# yfiY (Probable siderophore-binding lipoprotein YfiY) in Bacillus subtilis

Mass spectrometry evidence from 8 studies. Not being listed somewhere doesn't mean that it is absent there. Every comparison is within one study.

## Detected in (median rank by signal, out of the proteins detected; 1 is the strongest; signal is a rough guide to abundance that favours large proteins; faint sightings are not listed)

- pellicle biofilm; #260 of 2500 (1 study)
- cultured cells; #260 of 1700 (6 studies, 230 to 380)
- spores; #840 of 1300 (1 study)

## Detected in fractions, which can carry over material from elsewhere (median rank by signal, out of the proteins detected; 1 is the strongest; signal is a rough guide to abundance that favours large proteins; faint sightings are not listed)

- cultured cells, soluble fraction; #460 of 1700 (1 study)

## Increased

- 20 h vs 8 h of biofilm growth — pellicle biofilm of Bacillus subtilis NCIB 3610 — 3x (n=3)
- 32 h vs 8 h of biofilm growth — pellicle biofilm of Bacillus subtilis NCIB 3610 — 1.8x (n=3)

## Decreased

- 3% ethanol (60 min) vs untreated, in stressosome deletion strain — Bacillus subtilis PY79 cells with clean deletion of rsbRA-rsbS and all other stressosome components — 2x (n=3)
- 3% ethanol (60 min) vs untreated, in rsbRA/rsbS stop-codon strain — Bacillus subtilis PY79 cells with stop codons in rsbRA and rsbS and deletion of other stressosome components — 2.2x (n=3)
- 30 min at 54 °C vs before heat shock, ymcA deletion — Bacillus subtilis cultures grown in LB medium at 37 °C — 1.7x (n=3)
- 60 min at 54 °C vs before heat shock, ymcA deletion — Bacillus subtilis cultures grown in LB medium at 37 °C — 1.7x (n=3)
- ymcA deletion vs wild type, late exponential phase — Bacillus subtilis 168 cells grown in LB — 1.6x (n=4)